Proteome changes when human 7304.1 skeletal myoblasts are switched to serum-free differentiation medium

Immortalized human 7304.1 skeletal myoblasts grown in serum- and growth-factor-rich medium were compared with cultures moved to serum-free DMEM, which triggers cell-cycle exit and fusion into myotubes. The differentiating cultures had also been through a control transfection beforehand. Whole-cell lysates were measured by label-free mass spectrometry.

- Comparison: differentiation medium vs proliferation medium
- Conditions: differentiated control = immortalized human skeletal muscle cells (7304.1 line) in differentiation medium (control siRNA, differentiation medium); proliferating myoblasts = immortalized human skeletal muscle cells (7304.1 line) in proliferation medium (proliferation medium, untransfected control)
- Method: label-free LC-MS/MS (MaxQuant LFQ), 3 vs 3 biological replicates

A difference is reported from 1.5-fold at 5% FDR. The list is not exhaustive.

Of 1855 proteins compared, 89 were higher and 79 lower in “differentiated control” than in “proliferating myoblasts”.

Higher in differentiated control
- MYH3 (Myosin-3) [40-fold]
- PBXIP1 (Pre-B-cell leukemia transcription factor-interacting protein 1) [8.5-fold]
- TNNT2 (Troponin T, cardiac muscle) [7.5-fold]
- ENO3 (Beta-enolase) [6.1-fold]
- NNT (NAD(P) transhydrogenase, mitochondrial) [5.7-fold]
- CKB (Creatine kinase B-type) [5.3-fold]
- SYNPO2L (Synaptopodin 2-like protein) [4.9-fold]
- TNNI1 (Troponin I, slow skeletal muscle) [4.4-fold]
- MYBPH (Myosin-binding protein H) [4-fold]
- MYL4 (Myosin light chain 4) [3.4-fold]
- PTGFRN (Prostaglandin F2 receptor negative regulator) [3.3-fold]
- SIRT2 (NAD-dependent protein deacetylase sirtuin-2) [3.2-fold]
- GLUL (Glutamine synthetase) [2.8-fold]
- BIN1 (Myc box-dependent-interacting protein 1) [2.2-fold]
- CALM3/CALM2/CALM1 (Calmodulin-3) [2.2-fold]
- CORO7 (Coronin-7) [2-fold]
- SACS (Sacsin) [2-fold]
- CYB5R1 (NADH-cytochrome b5 reductase 1) [1.9-fold]
- IGF2 (Insulin-like growth factor 2) [1.9-fold]
- KLHL41 (Kelch-like protein 41) [1.8-fold]
- ATP1A1 (Sodium/potassium-transporting ATPase subunit alpha-1) [1.8-fold]
- CTSA (Lysosomal protective protein) [1.8-fold]
- NQO1 (NAD(P)H dehydrogenase [quinone] 1) [1.8-fold]
- PGM2L1 (Glucose 1,6-bisphosphate synthase) [1.8-fold]
- EFHD2 (EF-hand domain-containing protein D2) [1.7-fold]
- SLC25A24 (Mitochondrial adenyl nucleotide antiporter SLC25A24) [1.7-fold]
- ATP5PO (ATP synthase peripheral stalk subunit OSCP, mitochondrial) [1.7-fold]
- NDUFA8 (NADH dehydrogenase [ubiquinone] 1 alpha subcomplex subunit 8) [1.7-fold]
- PC (Pyruvate carboxylase, mitochondrial) [1.7-fold]
- NEXN (Nexilin) [1.7-fold]
- UQCRC2 (Cytochrome b-c1 complex subunit 2, mitochondrial) [1.7-fold]
- ATP5F1A (ATP synthase F(1) complex subunit alpha, mitochondrial) [1.7-fold]
- UQCRC1 (Cytochrome b-c1 complex subunit 1, mitochondrial) [1.7-fold]
- CEP170 (Centrosomal protein of 170 kDa) [1.7-fold]
- ITGA6 (Integrin alpha-6) [1.7-fold]
- TMEM33 (Transmembrane protein 33) [1.7-fold]
- PDCD4 (Programmed cell death protein 4) [1.7-fold]
- DCPS (m7GpppX diphosphatase) [1.7-fold]
- ATP5PB (ATP synthase peripheral stalk subunit b, mitochondrial) [1.7-fold]
- HINT2 (Adenosine 5'-monophosphoramidase HINT2) [1.7-fold]
- PSAP (Prosaposin) [1.7-fold]
- SYNPO2 (Synaptopodin-2) [1.6-fold]
- ECI1 (Enoyl-CoA delta isomerase 1, mitochondrial) [1.6-fold]
- PLD3 (5'-3' exonuclease PLD3) [1.6-fold]
- THYN1 (Thymocyte nuclear protein 1) [1.6-fold]
- SLC25A11 (Mitochondrial 2-oxoglutarate/malate carrier protein) [1.6-fold]
- PDHA1 (Pyruvate dehydrogenase E1 component subunit alpha, somatic form, mitochondrial) [1.6-fold]
- NUDCD2 (NudC domain-containing protein 2) [1.6-fold]
- ARL6IP5 (PRA1 family protein 3) [1.6-fold]
- GAA (Lysosomal alpha-glucosidase) [1.6-fold]
- MLEC (Malectin) [1.6-fold]
- IDE (Insulin-degrading enzyme) [1.6-fold]
- GPC1 (Glypican-1) [1.6-fold]
- DBN1 (Drebrin) [1.6-fold]
- BDH2 (Dehydrogenase/reductase SDR family member 6) [1.5-fold]
- GSTM3 (Glutathione S-transferase Mu 3) [1.5-fold]
- AK3 (GTP:AMP phosphotransferase AK3, mitochondrial) [1.5-fold]
- TCERG1 (Transcription elongation regulator 1) [1.5-fold]
- PDLIM4 (PDZ and LIM domain protein 4) [1.5-fold]
- H3C15 (Histone H3.2) [1.5-fold]
- HDGF (Hepatoma-derived growth factor) [1.5-fold]
- SUN2 (SUN domain-containing protein 2) [1.5-fold]
- PCYOX1 (Prenylcysteine oxidase 1) [1.5-fold]
- VDAC1 (Non-selective voltage-gated ion channel VDAC1) [1.5-fold]

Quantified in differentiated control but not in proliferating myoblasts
- MYH7 (Myosin-7) [3/3 replicates]
- UNC45B (Protein unc-45 homolog B) [3/3 replicates]
- CDH15 (Cadherin-15) [3/3 replicates]
- MYL11 (Myosin regulatory light chain 11) [3/3 replicates]
- HSPB2 (Heat shock protein beta-2) [3/3 replicates]
- FKBP7 (Peptidyl-prolyl cis-trans isomerase FKBP7) [3/3 replicates]
- SDHB (Succinate dehydrogenase [ubiquinone] iron-sulfur subunit, mitochondrial) [3/3 replicates]
- AKR1C3/AKR1C1/AKR1C4 (Aldo-keto reductase family 1 member C3) [3/3 replicates]
- APOE (Apolipoprotein E) [3/3 replicates]
- BCAM (Basal cell adhesion molecule) [3/3 replicates]
- TPPP3 (Tubulin polymerization-promoting protein family member 3) [3/3 replicates]
- SETD7 (Histone-lysine N-methyltransferase SETD7) [3/3 replicates]
- SHD (SH2 domain-containing adapter protein D) [3/3 replicates]
- UFD1 (Ubiquitin recognition factor in ER-associated degradation protein 1) [3/3 replicates]
- CRMP1 (Dihydropyrimidinase-related protein 1) [3/3 replicates]
- VDAC3 (Non-selective voltage-gated ion channel VDAC3) [3/3 replicates]
- RBPJ (Recombining binding protein suppressor of hairless) [3/3 replicates]
- NPHP3 (Nephrocystin-3) [3/3 replicates]
- SLC12A2 (Solute carrier family 12 member 2) [3/3 replicates]
- PRPF3 (U4/U6 small nuclear ribonucleoprotein Prp3) [3/3 replicates]
- XIRP1 (Xin actin-binding repeat-containing protein 1) [3/3 replicates]
- GLRX (Glutaredoxin-1) [3/3 replicates]
- CSPG4 (Chondroitin sulfate proteoglycan 4) [3/3 replicates]
- MRPS22 (Small ribosomal subunit protein mS22) [3/3 replicates]
- RASSF4 (Ras association domain-containing protein 4) [3/3 replicates]

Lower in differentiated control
- SERPINE1 (Plasminogen activator inhibitor 1) [8.3-fold]
- KPNA2 (Importin subunit alpha-1) [5.4-fold]
- ALCAM (CD166 antigen) [3.5-fold]
- CHMP7 (Charged multivesicular body protein 7) [3.1-fold]
- RPL9 (Large ribosomal subunit protein uL6) [2.9-fold]
- MGLL (Monoglyceride lipase) [2.8-fold]
- ARL1 (ADP-ribosylation factor-like protein 1) [2.6-fold]
- U2AF2 (Splicing factor U2AF 65 kDa subunit) [2.5-fold]
- LARP1 (La-related protein 1) [2.3-fold]
- ADD1 (Alpha-adducin) [2.3-fold]
- MAP1B (Microtubule-associated protein 1B) [2.3-fold]
- COL5A1 (Collagen alpha-1(V) chain) [2.3-fold]
- HGH1 (Protein HGH1 homolog) [2.2-fold]
- TGFB1I1 (Transforming growth factor beta-1-induced transcript 1 protein) [2.1-fold]
- HNRNPR (Heterogeneous nuclear ribonucleoprotein R) [2.1-fold]
- THBS1 (Thrombospondin-1) [2.1-fold]
- RPS5 (Small ribosomal subunit protein uS7) [2.1-fold]
- COL1A1 (Collagen alpha-1(I) chain) [2.1-fold]
- DUT (Deoxyuridine 5'-triphosphate nucleotidohydrolase, mitochondrial) [2.1-fold]
- RPL14 (Large ribosomal subunit protein eL14) [2.1-fold]
- MCM4 (DNA replication licensing factor MCM4) [2-fold]
- YAP1 (Transcriptional coactivator YAP1) [2-fold]
- PAPSS2 (Bifunctional 3'-phosphoadenosine 5'-phosphosulfate synthase 2) [2-fold]
- NXN (Nucleoredoxin) [2-fold]
- MAP3K6 (Mitogen-activated protein kinase kinase kinase 6) [2-fold]
- MSH2 (DNA mismatch repair protein Msh2) [2-fold]
- GAK (Cyclin-G-associated kinase) [2-fold]
- CUTA (Protein CutA) [1.9-fold]
- RPS26/RPS26P11 (Small ribosomal subunit protein eS26) [1.9-fold]
- AKAP12 (A-kinase anchor protein 12) [1.9-fold]
- IGF2BP2 (Insulin-like growth factor 2 mRNA-binding protein 2) [1.9-fold]
- SMC2 (Structural maintenance of chromosomes protein 2) [1.9-fold]
- SEC23B (Protein transport protein Sec23B) [1.9-fold]
- SAR1B (Small COPII coat GTPase SAR1B) [1.9-fold]
- IGF2BP1 (Insulin-like growth factor 2 mRNA-binding protein 1) [1.9-fold]
- RPL10 (Large ribosomal subunit protein uL16) [1.9-fold]
- PPFIBP1 (Liprin-beta-1) [1.9-fold]
- PLOD2 (Procollagen-lysine,2-oxoglutarate 5-dioxygenase 2) [1.9-fold]
- HNRNPC (Heterogeneous nuclear ribonucleoproteins C1/C2) [1.8-fold]
- ALPL (Alkaline phosphatase, tissue-nonspecific isozyme) [1.8-fold]
- SF3A2 (Splicing factor 3A subunit 2) [1.8-fold]
- ADK (Adenosine kinase) [1.8-fold]
- RPS17 (Small ribosomal subunit protein eS17) [1.8-fold]
- HM13 (Signal peptide peptidase) [1.8-fold]
- UAP1 (UDP-N-acetylhexosamine pyrophosphorylase) [1.8-fold]
- ACTB/ACTG1 (Actin, cytoplasmic 1) [1.8-fold]
- PALM2AKAP2 (PALM2-AKAP2 fusion protein) [1.7-fold]
- LRRFIP1 (Leucine-rich repeat flightless-interacting protein 1) [1.7-fold]
- RPS7 (Small ribosomal subunit protein eS7) [1.7-fold]
- CDK2/CDK3 (Cyclin-dependent kinase 2) [1.7-fold]
- HNRNPA2B1 (Heterogeneous nuclear ribonucleoproteins A2/B1) [1.7-fold]
- DNAJB4 (DnaJ homolog subfamily B member 4) [1.7-fold]
- RPL23 (Large ribosomal subunit protein uL14) [1.7-fold]
- P4HA2 (Prolyl 4-hydroxylase subunit alpha-2) [1.7-fold]
- HAT1 (Histone acetyltransferase type B catalytic subunit) [1.6-fold]
- EIF3K (Eukaryotic translation initiation factor 3 subunit K) [1.6-fold]
- MYL12A/MYL12B (Myosin regulatory light chain 12A) [1.6-fold]
- NDRG1 (Protein NDRG1) [1.6-fold]
- FBN1 (Fibrillin-1) [1.6-fold]
- G3BP2 (Ras GTPase-activating protein-binding protein 2) [1.6-fold]
- SMC4 (Structural maintenance of chromosomes protein 4) [1.6-fold]
- EPS8 (Epidermal growth factor receptor kinase substrate 8) [1.6-fold]
- OGA (Protein O-GlcNAcase) [1.6-fold]
- SYAP1 (Synapse-associated protein 1) [1.6-fold]
- CNN3 (Calponin-3) [1.6-fold]
- RRM1 (Ribonucleoside-diphosphate reductase large subunit) [1.6-fold]
- TAGLN (Transgelin) [1.6-fold]
- RPS15 (Small ribosomal subunit protein uS19) [1.6-fold]
- NPM1 (Nucleophosmin) [1.6-fold]
- MCM2 (DNA replication licensing factor MCM2) [1.6-fold]
- RAB5A (Ras-related protein Rab-5A) [1.6-fold]
- RPS24 (Small ribosomal subunit protein eS24) [1.5-fold]
- MCM3 (DNA replication licensing factor MCM3) [1.5-fold]
- DYNC1LI1 (Cytoplasmic dynein 1 light intermediate chain 1) [1.5-fold]
- PABPC1 (Polyadenylate-binding protein 1) [1.5-fold]
- ILVBL (2-hydroxyacyl-CoA lyase 2) [1.5-fold]
- SMS (Spermine synthase) [1.5-fold]
- MMS19 (MMS19 nucleotide excision repair protein homolog) [1.5-fold]
- ITGA5 (Integrin alpha-5) [1.5-fold]

Sarcomeric proteins (MYH3, MYH7, TNNT2, TNNI1, MYBPH, MYL4) and the muscle adhesion protein cadherin-15 rise, along with IGF2 and mitochondrial proteins, as expected for myogenic differentiation. Proliferation and matrix proteins fall, including MCM4, MSH2, KPNA2, YAP1, SERPINE1, THBS1 and collagens. Besides the medium, the two sides also differ in transfection history and time in culture, and fewer than half of the cells in the differentiating cultures were fused.